NANS – N-acetylneuraminate-9-phosphate synthase, Bos taurus

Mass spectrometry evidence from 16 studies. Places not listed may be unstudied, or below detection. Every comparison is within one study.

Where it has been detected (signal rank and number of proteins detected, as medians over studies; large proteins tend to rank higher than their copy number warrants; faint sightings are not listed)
- submandibular gland: #34 of 3100 (1 study)
- anterior pituitary: #430 of 3800 (1 study)
- kidney: #590 of 5200 (1 study)
- myoblasts: #770 of 4800 (1 study)
- granulosa cells: #890 of 4100 (1 study)
- rumen epithelium: #850 of 3000 (1 study)
- vitreous humor: #540 of 1200 (1 study)
- testis: #1100 of 4400 (1 study)
- blastocyst: #940 of 2300 (1 study)
- milk somatic cells: #790 of 1500 (1 study)
- cumulus cells: #950 of 2100 (1 study)
- arcuate nucleus: #1400 of 4300 (1 study)
- corpus luteum: #910 of 1700 (1 study)
- sperm: #1200 of 2100 (2 studies, 1100 to 1400)

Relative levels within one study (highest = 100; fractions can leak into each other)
- oviduct decellularized extracellular matrix 100, endometrium decellularized extracellular matrix 80, ovarian cortex decellularized extracellular matrix 51, ovarian medulla decellularized extracellular matrix 39